== Protein abundance in wild-type mouse CCE embryonic stem cells (rows 1–272 of 5728) ==

Whole-cell extracts of wild-type CCE mouse embryonic stem cells were analysed by shotgun proteomics. The cells were grown feeder-free on gelatin in serum-containing medium with leukaemia inhibitory factor (LIF), which keeps them pluripotent. These cells are the reference line for a study of the histone demethylase LSD1.

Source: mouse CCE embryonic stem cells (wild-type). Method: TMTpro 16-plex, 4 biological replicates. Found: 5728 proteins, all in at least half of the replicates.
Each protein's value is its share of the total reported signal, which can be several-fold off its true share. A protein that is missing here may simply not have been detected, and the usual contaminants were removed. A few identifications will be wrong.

1. Hspa8, Heat shock cognate 71 kDa protein: 16000 ppm
2. Hsp90ab1, Heat shock protein HSP 90-beta: 15000 ppm
3. Eef1a1, Elongation factor 1-alpha 1: 14000 ppm
4. Hsp90aa1, Heat shock protein HSP 90-alpha: 14000 ppm
5. Actb, Actin, cytoplasmic 1: 13000 ppm
6. Actg1, Actin, cytoplasmic 2: 13000 ppm
7. Gapdh, Glyceraldehyde-3-phosphate dehydrogenase: 12000 ppm
8. Hspa2, Heat shock-related 70 kDa protein 2: 7800 ppm
9. Eno1, Alpha-enolase: 7400 ppm
10. Tuba1a, Tubulin alpha-1A chain: 7400 ppm
11. Tuba1c, Tubulin alpha-1C chain: 7300 ppm
12. Tubb5, Tubulin beta-5 chain: 7000 ppm
13. Tubb4b, Tubulin beta-4B chain: 6800 ppm
14. Tubb2b, Tubulin beta-2B chain: 6500 ppm
15. Tubb2a, Tubulin beta-2A chain: 6500 ppm
16. Ppia, Peptidyl-prolyl cis-trans isomerase A: 6400 ppm
17. Hspd1, 60 kDa heat shock protein, mitochondrial: 6400 ppm
18. Eef2, Elongation factor 2: 6200 ppm
19. Ncl, Nucleolin: 6100 ppm
20. Actbl2, Beta-actin-like protein 2: 6100 ppm
21. Tuba4a, Tubulin alpha-4A chain: 5600 ppm
22. Pkm, Pyruvate kinase PKM: 5600 ppm
23. Hspa5, Endoplasmic reticulum chaperone BiP: 5000 ppm
24. Hspa1l, Heat shock 70 kDa protein 1-like: 4900 ppm
25. Prdx1, Peroxiredoxin-1: 4800 ppm
26. Hspa1b, Heat shock 70 kDa protein 1B: 4700 ppm
27. Atp5f1a, ATP synthase F(1) complex subunit alpha, mitochondrial: 4400 ppm
28. Eif4a1, Eukaryotic initiation factor 4A-I: 4000 ppm
29. Tubb3, Tubulin beta-3 chain: 4000 ppm
30. Aldoa, Fructose-bisphosphate aldolase A: 3700 ppm
31. Hspa9, Stress-70 protein, mitochondrial: 3500 ppm
32. Tubb6, Tubulin beta-6 chain: 3500 ppm
33. Eef1g, Elongation factor 1-gamma: 3300 ppm
34. Trim28, Transcription intermediary factor 1-beta: 3300 ppm
35. Rps3, Small ribosomal subunit protein uS3: 3200 ppm
36. Hspa4, Heat shock 70 kDa protein 4: 3200 ppm
37. Rps3a, Small ribosomal subunit protein eS1: 3200 ppm
38. Cct3, T-complex protein 1 subunit gamma: 3200 ppm
39. Rps4x, Small ribosomal subunit protein eS4: 3000 ppm
40. Npm1, Nucleophosmin: 3000 ppm
41. Shmt2, Serine hydroxymethyltransferase, mitochondrial: 2800 ppm
42. Vcp, Transitional endoplasmic reticulum ATPase: 2700 ppm
43. Hspb1, Heat shock protein beta-1: 2700 ppm
44. Rps16, Small ribosomal subunit protein uS9: 2700 ppm
45. Rack1, Small ribosomal subunit protein RACK1: 2700 ppm
46. Rps9, Small ribosomal subunit protein uS4: 2600 ppm
47. Ywhae, 14-3-3 protein epsilon: 2600 ppm
48. Ldha, L-lactate dehydrogenase A chain: 2500 ppm
49. Stip1, Stress-induced-phosphoprotein 1: 2400 ppm
50. Pgk1, Phosphoglycerate kinase 1: 2300 ppm
51. Rps2, Small ribosomal subunit protein uS5: 2300 ppm
52. Hnrnpu, Heterogeneous nuclear ribonucleoprotein U: 2300 ppm
53. Eif4a2, Eukaryotic initiation factor 4A-II: 2300 ppm
54. Tubb1, Tubulin beta-1 chain: 2300 ppm
55. Gapdhs, Glyceraldehyde-3-phosphate dehydrogenase, testis-specific: 2300 ppm
56. Ywhaq, 14-3-3 protein theta: 2300 ppm
57. Trap1, Heat shock protein 75 kDa, mitochondrial: 2300 ppm
58. Rpl3, Large ribosomal subunit protein uL3: 2300 ppm
59. Ddx5, Probable ATP-dependent RNA helicase DDX5: 2300 ppm
60. Nme2, Nucleoside diphosphate kinase B: 2300 ppm
61. Rpl8, Large ribosomal subunit protein uL2: 2300 ppm
62. Cct4, T-complex protein 1 subunit delta: 2200 ppm
63. Ywhag, 14-3-3 protein gamma: 2200 ppm
64. Rpl4, Large ribosomal subunit protein uL4: 2200 ppm
65. Nme1, Nucleoside diphosphate kinase A: 2100 ppm
66. Cct8, T-complex protein 1 subunit theta: 2100 ppm
67. Slc25a5, ADP/ATP translocase 2: 2100 ppm
68. Hsp90b1, Endoplasmin: 2100 ppm
69. Ywhab, 14-3-3 protein beta/alpha: 2000 ppm
70. H2bc14, Histone H2B type 1-M: 2000 ppm
71. Ywhaz, 14-3-3 protein zeta/delta: 2000 ppm
72. Atp5f1b, ATP synthase F(1) complex catalytic subunit beta, mitochondrial: 2000 ppm
73. Eif3a, Eukaryotic translation initiation factor 3 subunit A: 2000 ppm
74. Ywhah, 14-3-3 protein eta: 2000 ppm
75. Rpl19, Large ribosomal subunit protein eL19: 2000 ppm
76. Cct6a, T-complex protein 1 subunit zeta: 2000 ppm
77. Hnrnpa2b1, Heterogeneous nuclear ribonucleoproteins A2/B1: 1900 ppm
78. Lars1, Leucine--tRNA ligase, cytoplasmic: 1900 ppm
79. Rpl6, Large ribosomal subunit protein eL6: 1900 ppm
80. H2bc7, Histone H2B type 1-F/J/L: 1900 ppm
81. Hnrnpk, Heterogeneous nuclear ribonucleoprotein K: 1900 ppm
82. Cct7, T-complex protein 1 subunit eta: 1900 ppm
83. Rpl13, Large ribosomal subunit protein eL13: 1800 ppm
84. Uba1, Ubiquitin-like modifier-activating enzyme 1: 1800 ppm
85. Rps13, Small ribosomal subunit protein uS15: 1800 ppm
86. H3c2, Histone H3.2: 1800 ppm
87. P4hb, Protein disulfide-isomerase: 1800 ppm
88. Pdia3, Protein disulfide-isomerase A3: 1800 ppm
89. Rpl7, Large ribosomal subunit protein uL30: 1800 ppm
90. H3-5, Histone H3.3C: 1800 ppm
91. Flnb, Filamin-B: 1800 ppm
92. Hnrnpm, Heterogeneous nuclear ribonucleoprotein M: 1800 ppm
93. Eif5a, Eukaryotic translation initiation factor 5A-1: 1700 ppm
94. Cct2, T-complex protein 1 subunit beta: 1700 ppm
95. Tkt, Transketolase: 1700 ppm
96. Actn4, Alpha-actinin-4: 1700 ppm
97. Sfn, 14-3-3 protein sigma: 1700 ppm
98. Tcp1, T-complex protein 1 subunit alpha: 1700 ppm
99. Hspe1, 10 kDa heat shock protein, mitochondrial: 1700 ppm
100. Pabpc1, Polyadenylate-binding protein 1: 1700 ppm
101. Rps27a, Ubiquitin-ribosomal protein eS31 fusion protein: 1600 ppm
102. Rpl23, Large ribosomal subunit protein uL14: 1600 ppm
103. Dync1h1, Cytoplasmic dynein 1 heavy chain 1: 1600 ppm
104. Rps8, Small ribosomal subunit protein eS8: 1600 ppm
105. Fasn, Fatty acid synthase: 1600 ppm
106. Lap3, Cytosol aminopeptidase: 1600 ppm
107. Aars1, Alanine--tRNA ligase, cytoplasmic: 1600 ppm
108. Gpi, Glucose-6-phosphate isomerase: 1600 ppm
109. Lmnb1, Lamin-B1: 1500 ppm
110. Ahcy, Adenosylhomocysteinase: 1500 ppm
111. Calr, Calreticulin: 1500 ppm
112. Uba52, Ubiquitin-ribosomal protein eL40 fusion protein: 1500 ppm
113. Gars1, Glycine--tRNA ligase: 1500 ppm
114. Eprs1, Bifunctional glutamate/proline--tRNA ligase: 1500 ppm
115. H4c1, Histone H4: 1500 ppm
116. Mthfd1, C-1-tetrahydrofolate synthase, cytoplasmic: 1500 ppm
117. Rpl5, Large ribosomal subunit protein uL18: 1500 ppm
118. Rps19, Small ribosomal subunit protein eS19: 1500 ppm
119. Nasp, Nuclear autoantigenic sperm protein: 1500 ppm
120. Cfl1, Cofilin-1: 1500 ppm
121. Rps18, Small ribosomal subunit protein uS13: 1400 ppm
122. Rplp0, Large ribosomal subunit protein uL10: 1400 ppm
123. Flna, Filamin-A: 1400 ppm
124. Rps6, Small ribosomal subunit protein eS6: 1400 ppm
125. Cct5, T-complex protein 1 subunit epsilon: 1400 ppm
126. Nars1, Asparagine--tRNA ligase, cytoplasmic: 1400 ppm
127. Cltc, Clathrin heavy chain 1: 1400 ppm
128. Fkbp4, Peptidyl-prolyl cis-trans isomerase FKBP4: 1400 ppm
129. Rpsa, Small ribosomal subunit protein uS2: 1400 ppm
130. Rpl24, Large ribosomal subunit protein eL24: 1300 ppm
131. Slc25a4, ADP/ATP translocase 1: 1300 ppm
132. Ezr, Ezrin: 1300 ppm
133. Tars1, Threonine--tRNA ligase 1, cytoplasmic: 1300 ppm
134. Rps25, Small ribosomal subunit protein eS25: 1300 ppm
135. Pcbp1, Poly(rC)-binding protein 1: 1300 ppm
136. Iars1, Isoleucine--tRNA ligase, cytoplasmic: 1300 ppm
137. Ran, GTP-binding nuclear protein Ran: 1300 ppm
138. Mdh2, Malate dehydrogenase, mitochondrial: 1300 ppm
139. Pcbp2, Poly(rC)-binding protein 2: 1300 ppm
140. H2ax, Histone H2AX: 1300 ppm
141. Rpl18, Large ribosomal subunit protein eL18: 1300 ppm
142. Hnrnpa3, Heterogeneous nuclear ribonucleoprotein A3: 1300 ppm
143. Hist2h2aa1, Histone H2A type 2-A: 1200 ppm
144. Mcm6, DNA replication licensing factor MCM6: 1200 ppm
145. Rpl26, Large ribosomal subunit protein uL24: 1200 ppm
146. Set, Protein SET: 1200 ppm
147. Psat1, Phosphoserine aminotransferase: 1200 ppm
148. Rps7, Small ribosomal subunit protein eS7: 1200 ppm
149. Pgam1, Phosphoglycerate mutase 1: 1200 ppm
150. H2ac4, Histone H2A type 1-B: 1200 ppm
151. Rcc2, Protein RCC2: 1200 ppm
152. Mybbp1a, Myb-binding protein 1A: 1200 ppm
153. Hk2, Hexokinase-2: 1200 ppm
154. Aldh2, Aldehyde dehydrogenase, mitochondrial: 1200 ppm
155. Pcna, Proliferating cell nuclear antigen: 1200 ppm
156. Ddx39a, ATP-dependent RNA helicase DDX39A: 1200 ppm
157. Eif4g1, Eukaryotic translation initiation factor 4 gamma 1: 1200 ppm
158. Rpl17, Large ribosomal subunit protein uL22: 1200 ppm
159. Rdx, Radixin: 1200 ppm
160. Etfa, Electron transfer flavoprotein subunit alpha, mitochondrial: 1200 ppm
161. Gart, Trifunctional purine biosynthetic protein adenosine-3: 1200 ppm
162. Myh9, Myosin-9: 1200 ppm
163. Vim, Vimentin: 1200 ppm
164. Ddx3x, ATP-dependent RNA helicase DDX3X: 1200 ppm
165. Mcm3, DNA replication licensing factor MCM3: 1200 ppm
166. Hsph1, Heat shock protein 105 kDa: 1200 ppm
167. Eef1d, Elongation factor 1-delta: 1100 ppm
168. Rpl32, Large ribosomal subunit protein eL32: 1100 ppm
169. Rps21, Small ribosomal subunit protein eS21: 1100 ppm
170. Paics, Bifunctional phosphoribosylaminoimidazole carboxylase/phosphoribosylaminoimidazole succinocarboxamide synthetase: 1100 ppm
171. Rpl7a, Large ribosomal subunit protein eL8: 1100 ppm
172. Plec, Plectin: 1100 ppm
173. Atp1a1, Sodium/potassium-transporting ATPase subunit alpha-1: 1100 ppm
174. Eif3b, Eukaryotic translation initiation factor 3 subunit B: 1100 ppm
175. Phb2, Prohibitin-2: 1100 ppm
176. Ddx39b, Spliceosome RNA helicase Ddx39b: 1100 ppm
177. Yars1, Tyrosine--tRNA ligase, cytoplasmic: 1100 ppm
178. Sfpq, Splicing factor, proline- and glutamine-rich: 1100 ppm
179. Mthfd1l, Monofunctional C1-tetrahydrofolate synthase, mitochondrial: 1100 ppm
180. Hmgb2, High mobility group protein B2: 1100 ppm
181. Eif5a2, Eukaryotic translation initiation factor 5A-2: 1100 ppm
182. Vdac1, Non-selective voltage-gated ion channel VDAC1: 1100 ppm
183. Rpl27, Large ribosomal subunit protein eL27: 1100 ppm
184. Rps10, Small ribosomal subunit protein eS10: 1100 ppm
185. Msn, Moesin: 1100 ppm
186. Rpl10a, Large ribosomal subunit protein uL1: 1100 ppm
187. Ddb1, DNA damage-binding protein 1: 1100 ppm
188. Actn1, Alpha-actinin-1: 1100 ppm
189. Slc3a2, Amino acid transporter heavy chain SLC3A2: 1100 ppm
190. Rars1, Arginine--tRNA ligase, cytoplasmic: 1100 ppm
191. Rps15a, Small ribosomal subunit protein uS8: 1100 ppm
192. Cand1, Cullin-associated NEDD8-dissociated protein 1: 1100 ppm
193. H1-3, Histone H1.3: 1100 ppm
194. Rpl35, Large ribosomal subunit protein uL29: 1100 ppm
195. Rpl35a, Large ribosomal subunit protein eL33: 1100 ppm
196. Rpl13a, Large ribosomal subunit protein uL13: 1000 ppm
197. Impdh2, Inosine-5'-monophosphate dehydrogenase 2: 1000 ppm
198. Tln1, Talin-1: 1000 ppm
199. Acly, ATP-citrate synthase: 1000 ppm
200. Pa2g4, Proliferation-associated protein 2G4: 1000 ppm
201. Vars1, Valine--tRNA ligase: 1000 ppm
202. Anp32b, Acidic leucine-rich nuclear phosphoprotein 32 family member B: 1000 ppm
203. Tpm3, Tropomyosin alpha-3 chain: 1000 ppm
204. Igf2bp1, Insulin-like growth factor 2 mRNA-binding protein 1: 1000 ppm
205. Rpl9, Large ribosomal subunit protein uL6: 1000 ppm
206. Ass1, Argininosuccinate synthase: 1000 ppm
207. Rpl34, Large ribosomal subunit protein eL34: 990 ppm
208. Rpl27a, Large ribosomal subunit protein uL15: 990 ppm
209. H2az1, Histone H2A.Z: 990 ppm
210. Eif2s3x, Eukaryotic translation initiation factor 2 subunit 3, X-linked: 980 ppm
211. Hnrnpab, Heterogeneous nuclear ribonucleoprotein A/B: 980 ppm
212. Slc25a3, Solute carrier family 25 member 3: 980 ppm
213. Rpl28, Large ribosomal subunit protein eL28: 980 ppm
214. Ddx17, Probable ATP-dependent RNA helicase DDX17: 970 ppm
215. Atic, Bifunctional purine biosynthesis protein ATIC: 970 ppm
216. Hnrnpl, Heterogeneous nuclear ribonucleoprotein L: 970 ppm
217. Ddx3y, ATP-dependent RNA helicase DDX3Y: 960 ppm
218. Dars1, Aspartate--tRNA ligase, cytoplasmic: 960 ppm
219. Tpr, Nucleoprotein TPR: 960 ppm
220. Rab1a, Ras-related protein Rab-1A: 950 ppm
221. Kpnb1, Importin subunit beta-1: 950 ppm
222. Gdi2, Rab GDP dissociation inhibitor beta: 940 ppm
223. Rpl15, Large ribosomal subunit protein eL15: 930 ppm
224. Mcm4, DNA replication licensing factor MCM4: 920 ppm
225. Rps5, Small ribosomal subunit protein uS7: 920 ppm
226. Cse1l, Exportin-2: 910 ppm
227. Rpl31, Large ribosomal subunit protein eL31: 910 ppm
228. Eif2s2, Eukaryotic translation initiation factor 2 subunit 2: 910 ppm
229. Rps14, Small ribosomal subunit protein uS11: 900 ppm
230. Ipo5, Importin-5: 900 ppm
231. Eif3c, Eukaryotic translation initiation factor 3 subunit C: 900 ppm
232. Fubp1, Far upstream element-binding protein 1: 900 ppm
233. Psma7, Proteasome subunit alpha type-7: 890 ppm
234. Cth, Cystathionine gamma-lyase: 890 ppm
235. G3bp1, Ras GTPase-activating protein-binding protein 1: 890 ppm
236. Akr1b1, Aldo-keto reductase family 1 member B1: 890 ppm
237. Snd1, Staphylococcal nuclease domain-containing protein 1: 880 ppm
238. Kars1, Lysine--tRNA ligase: 870 ppm
239. Rab1b, Ras-related protein Rab-1B: 870 ppm
240. Psmc5, 26S proteasome regulatory subunit 8: 860 ppm
241. Phgdh, D-3-phosphoglycerate dehydrogenase: 860 ppm
242. Nono, Non-POU domain-containing octamer-binding protein: 860 ppm
243. Tpt1, Translationally-controlled tumor protein: 850 ppm
244. Got1, Aspartate aminotransferase, cytoplasmic: 850 ppm
245. D1Pas1, Putative ATP-dependent RNA helicase Pl10: 840 ppm
246. Psmc1, 26S proteasome regulatory subunit 4: 830 ppm
247. Rpl14, Large ribosomal subunit protein eL14: 830 ppm
248. Psmd2, 26S proteasome non-ATPase regulatory subunit 2: 830 ppm
249. Eif4a3, Eukaryotic initiation factor 4A-III: 830 ppm
250. Rpl23a, Large ribosomal subunit protein uL23: 830 ppm
251. Psmc4, 26S proteasome regulatory subunit 6B: 830 ppm
252. Rps20, Small ribosomal subunit protein uS10: 830 ppm
253. Mat2a, S-adenosylmethionine synthase isoform type-2: 830 ppm
254. Eif2s1, Eukaryotic translation initiation factor 2 subunit 1: 820 ppm
255. Aco2, Aconitate hydratase, mitochondrial: 820 ppm
256. Nedd4, E3 ubiquitin-protein ligase NEDD4: 820 ppm
257. Ckap4, Cytoskeleton-associated protein 4: 810 ppm
258. Tpm1, Tropomyosin alpha-1 chain: 810 ppm
259. Pfn1, Profilin-1: 810 ppm
260. Ctnna1, Catenin alpha-1: 810 ppm
261. Ppid, Peptidyl-prolyl cis-trans isomerase D: 810 ppm
262. Pfkp, ATP-dependent 6-phosphofructokinase, platelet type: 800 ppm
263. Khsrp, Far upstream element-binding protein 2: 800 ppm
264. Cad, Multifunctional protein CAD: 800 ppm
265. Tpi1, Triosephosphate isomerase: 790 ppm
266. H1-4, Histone H1.4: 790 ppm
267. Ptges3, Prostaglandin E synthase 3: 790 ppm
268. Rps17, Small ribosomal subunit protein eS17: 790 ppm
269. Phb1, Prohibitin 1: 790 ppm
270. Rpl12, Large ribosomal subunit protein uL11: 790 ppm
271. Ddx21, Nucleolar RNA helicase 2: 780 ppm
272. Lmna, Prelamin-A/C: 780 ppm

Chaperones (Hspa8, Hsp90ab1, Hsp90aa1), translation elongation factors, actins, tubulins and glycolytic enzymes such as Gapdh, Eno1 and Pkm dominate the top, as expected for fast-growing cultured cells. The transcriptional corepressor Trim28 and nucleolar proteins such as nucleolin and nucleophosmin rank highly, which fits the chromatin-rich, rapidly dividing character of embryonic stem cells.